Whole-cell proteome of wild-type human HEK293 cells (1 to 445 of 8902)

Wild-type human embryonic kidney HEK293 cells, grown in DMEM with fetal bovine serum, were lysed whole and their proteins measured by label-free data-independent acquisition mass spectrometry. These are the parental cells of a study that remodelled N-glycan biosynthesis by CRISPR knockouts and glycosyltransferase overexpression, and they serve as the unedited reference. Cultures from different growth conditions, including serum starvation and brief serum re-stimulation, are not separated here.

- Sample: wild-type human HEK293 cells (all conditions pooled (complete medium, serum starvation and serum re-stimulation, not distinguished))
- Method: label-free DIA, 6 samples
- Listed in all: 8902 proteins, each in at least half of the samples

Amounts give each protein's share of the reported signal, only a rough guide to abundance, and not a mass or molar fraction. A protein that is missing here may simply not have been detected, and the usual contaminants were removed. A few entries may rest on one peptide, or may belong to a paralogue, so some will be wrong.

| rank | gene | share (%) |
| --- | --- | --- |
| 1 | H2AC4/H2AC11/H2AC7/… | 1.5 |
| 2 | H2BC12/H2BC4 | 0.92 |
| 3 | HSPA1A/HSPA1B | 0.9 |
| 4 | HNRNPC | 0.83 |
| 5 | HNRNPA2B1 | 0.81 |
| 6 | HNRNPA1 | 0.59 |
| 7 | HSP90AB1 | 0.54 |
| 8 | PRDX1 | 0.53 |
| 9 | TUBA1B | 0.49 |
| 10 | LDHB | 0.47 |
| 11 | ACTB | 0.44 |
| 12 | RAN | 0.44 |
| 13 | HNRNPK | 0.43 |
| 14 | PPIA | 0.42 |
| 15 | EEF1A1 | 0.41 |
| 16 | ENO1 | 0.4 |
| 17 | TUBB4B | 0.39 |
| 18 | HNRNPDL | 0.39 |
| 19 | VIM | 0.39 |
| 20 | NPM1 | 0.38 |
| 21 | DDX39B | 0.37 |
| 22 | RPS27A | 0.36 |
| 23 | PKM | 0.36 |
| 24 | HSPE1 | 0.35 |
| 25 | H2BC20P | 0.35 |
| 26 | NCL | 0.34 |
| 27 | GAPDH | 0.34 |
| 28 | PHB1 | 0.34 |
| 29 | HNRNPR | 0.34 |
| 30 | HNRNPL | 0.32 |
| 31 | HNRNPD | 0.32 |
| 32 | HSPD1 | 0.32 |
| 33 | YWHAB | 0.31 |
| 34 | FUS | 0.31 |
| 35 | HSP90B1 | 0.29 |
| 36 | H1-4 | 0.29 |
| 37 | SFPQ | 0.29 |
| 38 | H4C1 | 0.28 |
| 39 | CALM1/CALM2/CALM3 | 0.28 |
| 40 | DDX5 | 0.27 |
| 41 | TUBB | 0.27 |
| 42 | RBMX | 0.26 |
| 43 | ATP5F1B | 0.26 |
| 44 | HNRNPH1 | 0.26 |
| 45 | DHX9 | 0.26 |
| 46 | HNRNPM | 0.26 |
| 47 | LDHA | 0.26 |
| 48 | PRDX3 | 0.25 |
| 49 | HSPA2 | 0.25 |
| 50 | PHB2 | 0.25 |
| 51 | ATP5F1A | 0.25 |
| 52 | MDH2 | 0.24 |
| 53 | RPL4 | 0.24 |
| 54 | SRSF1 | 0.24 |
| 55 | MIF | 0.24 |
| 56 | CALR | 0.24 |
| 57 | SLC25A5 | 0.24 |
| 58 | NME2 | 0.24 |
| 59 | NONO | 0.23 |
| 60 | C1QBP | 0.23 |
| 61 | PTBP1 | 0.23 |
| 62 | HNRNPAB | 0.23 |
| 63 | CFL1 | 0.23 |
| 64 | PCBP2 | 0.22 |
| 65 | ATP1A1 | 0.22 |
| 66 | PRKCSH | 0.22 |
| 67 | ENO2 | 0.21 |
| 68 | MATR3 | 0.21 |
| 69 | EEF2 | 0.21 |
| 70 | HSPA9 | 0.21 |
| 71 | HNRNPU | 0.21 |
| 72 | MACROH2A1 | 0.21 |
| 73 | PTMA | 0.2 |
| 74 | HSPA5 | 0.2 |
| 75 | PFN1 | 0.2 |
| 76 | U2AF2 | 0.2 |
| 77 | RBBP7 | 0.19 |
| 78 | CKB | 0.19 |
| 79 | TPI1 | 0.19 |
| 80 | SRSF3 | 0.19 |
| 81 | UCHL1 | 0.19 |
| 82 | RPLP2 | 0.18 |
| 83 | ALDOA | 0.18 |
| 84 | SNRPD3 | 0.18 |
| 85 | HNRNPA3 | 0.18 |
| 86 | ELAVL1 | 0.17 |
| 87 | SAFB2 | 0.17 |
| 88 | DDX17 | 0.17 |
| 89 | RPL6 | 0.17 |
| 90 | EEF1G | 0.17 |
| 91 | ENO3 | 0.16 |
| 92 | XRCC5 | 0.16 |
| 93 | RPL12 | 0.16 |
| 94 | PARP1 | 0.16 |
| 95 | RPL7 | 0.16 |
| 96 | P4HB | 0.16 |
| 97 | PCBP1 | 0.16 |
| 98 | PPIB | 0.16 |
| 99 | RCC1 | 0.16 |
| 100 | EIF4A1 | 0.15 |
| 101 | CCT8 | 0.15 |
| 102 | HSP90AA1 | 0.15 |
| 103 | RAB1B | 0.15 |
| 104 | DDX3X | 0.15 |
| 105 | PSAP | 0.15 |
| 106 | CYCS | 0.15 |
| 107 | RPL27A | 0.15 |
| 108 | RPS8 | 0.14 |
| 109 | SRSF9 | 0.14 |
| 110 | PABPC1 | 0.14 |
| 111 | PGK1 | 0.14 |
| 112 | PRDX6 | 0.14 |
| 113 | SNRPD2 | 0.14 |
| 114 | RPLP0 | 0.14 |
| 115 | HSPA8 | 0.14 |
| 116 | RPS16 | 0.13 |
| 117 | CS | 0.13 |
| 118 | DDX21 | 0.13 |
| 119 | SNRNP70 | 0.13 |
| 120 | SNU13 | 0.13 |
| 121 | YWHAZ | 0.13 |
| 122 | EFTUD2 | 0.13 |
| 123 | TUBB2A | 0.13 |
| 124 | RPS19 | 0.13 |
| 125 | YWHAE | 0.13 |
| 126 | PDIA3 | 0.13 |
| 127 | PDIA4 | 0.13 |
| 128 | ILF3 | 0.12 |
| 129 | RPL13 | 0.12 |
| 130 | RPS3 | 0.12 |
| 131 | RPS4X | 0.12 |
| 132 | PRKDC | 0.12 |
| 133 | THRAP3 | 0.12 |
| 134 | PLD3 | 0.12 |
| 135 | H3C1 | 0.12 |
| 136 | RPL13A | 0.12 |
| 137 | RACK1 | 0.12 |
| 138 | TRA2B | 0.12 |
| 139 | SNRPB | 0.12 |
| 140 | PDIA6 | 0.12 |
| 141 | RPSA | 0.12 |
| 142 | RAB7A | 0.11 |
| 143 | CANX | 0.11 |
| 144 | KPNB1 | 0.11 |
| 145 | GANAB | 0.11 |
| 146 | RPS14 | 0.11 |
| 147 | ERP29 | 0.11 |
| 148 | EEF1B2 | 0.11 |
| 149 | PRDX2 | 0.11 |
| 150 | RPL27 | 0.11 |
| 151 | EIF4A3 | 0.11 |
| 152 | FBL | 0.11 |
| 153 | RPS25 | 0.11 |
| 154 | CLTC | 0.11 |
| 155 | RPL23A | 0.11 |
| 156 | SRSF4 | 0.11 |
| 157 | RPS15A | 0.11 |
| 158 | RALY | 0.11 |
| 159 | RPL7A | 0.11 |
| 160 | RDX | 0.1 |
| 161 | LRRC59 | 0.1 |
| 162 | LMNB1 | 0.1 |
| 163 | SF3B3 | 0.1 |
| 164 | LMNA | 0.1 |
| 165 | H2AZ1/H2AZ2 | 0.1 |
| 166 | VDAC1 | 0.1 |
| 167 | SRSF7 | 0.1 |
| 168 | RPL15 | 0.1 |
| 169 | RPS12 | 0.1 |
| 170 | RPS18 | 0.099 |
| 171 | RPS9 | 0.099 |
| 172 | KPNA2 | 0.099 |
| 173 | EEF1D | 0.098 |
| 174 | KHSRP | 0.098 |
| 175 | SF3B1 | 0.098 |
| 176 | SNRPF | 0.098 |
| 177 | TUBA4B | 0.097 |
| 178 | KHDRBS1 | 0.097 |
| 179 | RPL26 | 0.097 |
| 180 | RPL11 | 0.095 |
| 181 | SRSF2 | 0.095 |
| 182 | PHGDH | 0.095 |
| 183 | RPL10A | 0.094 |
| 184 | RPL22 | 0.094 |
| 185 | SEC11A | 0.093 |
| 186 | RUVBL1 | 0.093 |
| 187 | PC | 0.092 |
| 188 | HNRNPH3 | 0.092 |
| 189 | SCP2 | 0.092 |
| 190 | STIP1 | 0.092 |
| 191 | RPS28 | 0.091 |
| 192 | RPS13 | 0.091 |
| 193 | GPR107 | 0.091 |
| 194 | SNRNP200 | 0.091 |
| 195 | BSG | 0.09 |
| 196 | SAFB | 0.09 |
| 197 | CTSD | 0.09 |
| 198 | XRCC6 | 0.09 |
| 199 | SARNP | 0.09 |
| 200 | TXN | 0.089 |
| 201 | VDAC2 | 0.089 |
| 202 | RBBP4 | 0.088 |
| 203 | LCP1 | 0.088 |
| 204 | PRPF3 | 0.086 |
| 205 | PPP2CB | 0.085 |
| 206 | SSRP1 | 0.085 |
| 207 | PTGES3 | 0.085 |
| 208 | UBE2M | 0.084 |
| 209 | CCT3 | 0.084 |
| 210 | MRPL12 | 0.084 |
| 211 | SNRPA1 | 0.083 |
| 212 | RPS7 | 0.083 |
| 213 | CCT5 | 0.083 |
| 214 | TCP1 | 0.082 |
| 215 | RSL1D1 | 0.082 |
| 216 | CALU | 0.082 |
| 217 | RPS6 | 0.082 |
| 218 | PRPF19 | 0.081 |
| 219 | EIF5A | 0.081 |
| 220 | PPP1CA | 0.081 |
| 221 | ETFB | 0.08 |
| 222 | GLO1 | 0.08 |
| 223 | CCT2 | 0.08 |
| 224 | SUMO3 | 0.079 |
| 225 | RBM14 | 0.079 |
| 226 | TFRC | 0.079 |
| 227 | ANXA5 | 0.079 |
| 228 | SAP18 | 0.078 |
| 229 | HNRNPUL2 | 0.078 |
| 230 | MCM3 | 0.078 |
| 231 | RHOA | 0.078 |
| 232 | CCT7 | 0.077 |
| 233 | DEK | 0.077 |
| 234 | U2AF1 | 0.077 |
| 235 | CBX3 | 0.077 |
| 236 | CCT6A | 0.077 |
| 237 | PA2G4 | 0.077 |
| 238 | RUVBL2 | 0.076 |
| 239 | CCT4 | 0.076 |
| 240 | SLC1A5 | 0.075 |
| 241 | PRDX5 | 0.075 |
| 242 | IGF2BP1 | 0.075 |
| 243 | RPL38 | 0.075 |
| 244 | RPL9 | 0.075 |
| 245 | SYN1 | 0.075 |
| 246 | ACIN1 | 0.075 |
| 247 | AK2 | 0.074 |
| 248 | PARK7 | 0.074 |
| 249 | RAB11A | 0.074 |
| 250 | SYNCRIP | 0.074 |
| 251 | ACTN4 | 0.073 |
| 252 | RBM39 | 0.073 |
| 253 | UBA1 | 0.073 |
| 254 | RANBP1 | 0.073 |
| 255 | GNAI2 | 0.073 |
| 256 | RPLP1 | 0.072 |
| 257 | TXNDC5 | 0.072 |
| 258 | CDC73 | 0.072 |
| 259 | RPS3A | 0.072 |
| 260 | RPL36 | 0.072 |
| 261 | RPL24 | 0.071 |
| 262 | MDH1 | 0.071 |
| 263 | SHMT2 | 0.071 |
| 264 | VCP | 0.07 |
| 265 | TUFM | 0.07 |
| 266 | PAICS | 0.07 |
| 267 | RCN1 | 0.07 |
| 268 | ILF2 | 0.07 |
| 269 | AHCY | 0.07 |
| 270 | RPL18 | 0.069 |
| 271 | ACTBL2 | 0.069 |
| 272 | G3BP2 | 0.069 |
| 273 | RBM8A | 0.068 |
| 274 | SSB | 0.068 |
| 275 | PGRMC1 | 0.068 |
| 276 | PSPC1 | 0.067 |
| 277 | RPL18A | 0.067 |
| 278 | TOP2A | 0.067 |
| 279 | PRPF8 | 0.067 |
| 280 | RBM4B | 0.067 |
| 281 | MYBBP1A | 0.067 |
| 282 | MAGOHB | 0.067 |
| 283 | HSD17B4 | 0.066 |
| 284 | TPM3 | 0.066 |
| 285 | FKBP4 | 0.066 |
| 286 | APAF1 | 0.066 |
| 287 | PCNA | 0.066 |
| 288 | OAT | 0.066 |
| 289 | ST13 | 0.066 |
| 290 | PGAM1 | 0.065 |
| 291 | LMNB2 | 0.064 |
| 292 | RPL30 | 0.064 |
| 293 | SUB1 | 0.064 |
| 294 | YWHAQ | 0.064 |
| 295 | PLS3 | 0.064 |
| 296 | SLC3A2 | 0.063 |
| 297 | NOP58 | 0.062 |
| 298 | RPN1 | 0.062 |
| 299 | RPL3 | 0.062 |
| 300 | MGST2 | 0.062 |
| 301 | RPL5 | 0.062 |
| 302 | TRIM28 | 0.062 |
| 303 | NASP | 0.062 |
| 304 | CAPZA1 | 0.061 |
| 305 | TRA2A | 0.061 |
| 306 | TXNDC12 | 0.06 |
| 307 | SET | 0.06 |
| 308 | IMPDH2 | 0.06 |
| 309 | SF3A3 | 0.06 |
| 310 | SF3B2 | 0.059 |
| 311 | RPS10 | 0.059 |
| 312 | STMN1 | 0.058 |
| 313 | RPL35 | 0.058 |
| 314 | COX5B | 0.058 |
| 315 | HNRNPA0 | 0.058 |
| 316 | PSMB7 | 0.058 |
| 317 | PABPN1 | 0.057 |
| 318 | MCM5 | 0.057 |
| 319 | SNRPE | 0.057 |
| 320 | CSE1L | 0.057 |
| 321 | GNB1 | 0.056 |
| 322 | ATP5PO | 0.056 |
| 323 | RANGAP1 | 0.056 |
| 324 | SUMO1P1 | 0.055 |
| 325 | DDX50 | 0.055 |
| 326 | SMARCC1 | 0.055 |
| 327 | DDB1 | 0.055 |
| 328 | LAMP1 | 0.055 |
| 329 | SNRNP40 | 0.055 |
| 330 | RNPS1 | 0.055 |
| 331 | PPA1 | 0.055 |
| 332 | CDC123 | 0.055 |
| 333 | SNRPD1 | 0.055 |
| 334 | STON2 | 0.055 |
| 335 | GSTO1 | 0.055 |
| 336 | YBX1 | 0.054 |
| 337 | CMYA5 | 0.054 |
| 338 | RBM25 | 0.054 |
| 339 | TCOF1 | 0.054 |
| 340 | SSBP1 | 0.054 |
| 341 | FAU | 0.054 |
| 342 | PPP1CC | 0.053 |
| 343 | RPL23 | 0.053 |
| 344 | ATP1B3 | 0.053 |
| 345 | ARHGDIA | 0.052 |
| 346 | RPS20 | 0.052 |
| 347 | ACTL6A | 0.052 |
| 348 | DHX15 | 0.052 |
| 349 | RPS2 | 0.052 |
| 350 | KRT8 | 0.052 |
| 351 | RPS5 | 0.052 |
| 352 | PSMD11 | 0.052 |
| 353 | GLRX3 | 0.051 |
| 354 | PRMT1 | 0.051 |
| 355 | FASN | 0.051 |
| 356 | NUMA1 | 0.051 |
| 357 | MCM2 | 0.051 |
| 358 | NAP1L1 | 0.051 |
| 359 | SRM | 0.051 |
| 360 | TPM4 | 0.05 |
| 361 | TRAP1 | 0.05 |
| 362 | EBNA1BP2 | 0.05 |
| 363 | EIF4H | 0.05 |
| 364 | MYL6 | 0.05 |
| 365 | GSTP1 | 0.05 |
| 366 | ETFA | 0.05 |
| 367 | SAR1B | 0.05 |
| 368 | CHD4 | 0.05 |
| 369 | MARK3 | 0.05 |
| 370 | RANBP2 | 0.05 |
| 371 | HSD17B10 | 0.05 |
| 372 | ATP2A2 | 0.05 |
| 373 | DIDO1 | 0.049 |
| 374 | SOD1 | 0.049 |
| 375 | EIF6 | 0.049 |
| 376 | DDOST | 0.049 |
| 377 | MTHFD1 | 0.049 |
| 378 | HNRNPH2 | 0.049 |
| 379 | BCLAF1 | 0.048 |
| 380 | LAMP2 | 0.048 |
| 381 | TARDBP | 0.048 |
| 382 | CAP1 | 0.048 |
| 383 | MT-CO2 | 0.048 |
| 384 | BRIX1 | 0.048 |
| 385 | RAP1B | 0.048 |
| 386 | NOLC1 | 0.048 |
| 387 | DSTN | 0.047 |
| 388 | HADHB | 0.047 |
| 389 | PSMA4 | 0.047 |
| 390 | OR5AC2 | 0.047 |
| 391 | HNRNPF | 0.047 |
| 392 | SRRM2 | 0.047 |
| 393 | BUB3 | 0.047 |
| 394 | NME1 | 0.047 |
| 395 | WDR36 | 0.046 |
| 396 | CKM | 0.046 |
| 397 | EIF3CL/EIF3C | 0.046 |
| 398 | ZNF638 | 0.046 |
| 399 | GNL3 | 0.045 |
| 400 | RPL17 | 0.045 |
| 401 | HSPA4 | 0.045 |
| 402 | RPL31 | 0.045 |
| 403 | FEN1 | 0.045 |
| 404 | ELAVL2 | 0.045 |
| 405 | DAZAP1 | 0.045 |
| 406 | PRPS2 | 0.045 |
| 407 | HLA-B | 0.044 |
| 408 | SERPINH1 | 0.044 |
| 409 | KRT18 | 0.044 |
| 410 | TMPO | 0.044 |
| 411 | CAPZB | 0.044 |
| 412 | YWHAG | 0.044 |
| 413 | ANXA2 | 0.044 |
| 414 | ARF3 | 0.044 |
| 415 | MCM7 | 0.044 |
| 416 | ERH | 0.044 |
| 417 | PPP2R1A | 0.044 |
| 418 | FUBP1 | 0.044 |
| 419 | PGRMC2 | 0.043 |
| 420 | PRPF40A | 0.043 |
| 421 | TAGLN2 | 0.043 |
| 422 | UBE2I | 0.043 |
| 423 | RPL14 | 0.043 |
| 424 | ARMC10 | 0.043 |
| 425 | PABPC4 | 0.043 |
| 426 | APRT | 0.043 |
| 427 | RPL35A | 0.042 |
| 428 | ACLY | 0.042 |
| 429 | MYH10 | 0.042 |
| 430 | RPL8 | 0.042 |
| 431 | ATP5F1C | 0.042 |
| 432 | SND1 | 0.042 |
| 433 | CYB5R3 | 0.042 |
| 434 | GART | 0.042 |
| 435 | MAPRE1 | 0.042 |
| 436 | CDC5L | 0.042 |
| 437 | MRTO4 | 0.042 |
| 438 | NEU1 | 0.042 |
| 439 | SRRT | 0.041 |
| 440 | SRSF6 | 0.041 |
| 441 | TALDO1 | 0.041 |
| 442 | RPL19 | 0.041 |
| 443 | ADAR | 0.041 |
| 444 | DDX47 | 0.041 |
| 445 | NCKAP1 | 0.041 |

The most abundant proteins are core histones, many heterogeneous nuclear ribonucleoproteins, and chaperones such as HSP70, HSP90 and the mitochondrial HSP60/HSP10 pair. Glycolytic enzymes (enolase, pyruvate kinase, GAPDH, both lactate dehydrogenase chains) also rank high, along with tubulins, actin and vimentin. This is the profile expected of a rapidly proliferating cultured cell line rich in nuclear and RNA-processing machinery.